Proteins co-purifying with FLAG-tagged CSK from human HCT116 colorectal cancer cells

FLAG-tagged CSK was expressed in HCT116 colorectal cancer cells, which carry the oncogenic KRAS G13D mutation. It was pulled down with anti-FLAG beads and compared with anti-FLAG pull-downs from cells given an empty vector. CSK (C-terminal Src kinase) turns off Src-family kinases by phosphorylating their inhibitory C-terminal tyrosine.

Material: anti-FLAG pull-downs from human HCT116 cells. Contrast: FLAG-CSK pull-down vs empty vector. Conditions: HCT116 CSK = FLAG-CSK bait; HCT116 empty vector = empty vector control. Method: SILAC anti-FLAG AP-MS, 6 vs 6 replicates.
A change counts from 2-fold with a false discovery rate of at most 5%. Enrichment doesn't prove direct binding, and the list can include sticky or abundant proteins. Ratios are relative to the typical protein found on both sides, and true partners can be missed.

Of 578 proteins compared, 10 were enriched.

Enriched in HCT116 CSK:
PRAG1 (Inactive tyrosine-protein kinase PRAG1): 36×, 5/5 agree; CSK (Tyrosine-protein kinase CSK): 21×, 6/6 agree; TNS3 (Tensin-3): 8.9×, 6/6 agree; BBS9 (Protein PTHB1): 7.5×, 3/3 agree; PXN (Paxillin): 7.3×, 6/6 agree; CDC37 (Hsp90 co-chaperone Cdc37): 3.4×, 6/6 agree; HSPA1A (Heat shock 70 kDa protein 1A/1B): 3×, 6/6 agree; HSPA9 (Stress-70 protein, mitochondrial): 2.7×, 6/6 agree; HSPA8 (Heat shock cognate 71 kDa protein): 2.1×, 6/6 agree; HSPA6/HSPA7 (Heat shock 70 kDa protein 6): 2.1×, 6/6 agree.

The most enriched partner is PRAG1, a pseudokinase known to recruit CSK. Paxillin and tensin-3 point to focal adhesions, where CSK restrains Src signalling. CDC37 and several HSP70 chaperones are expected companions of an overexpressed protein kinase.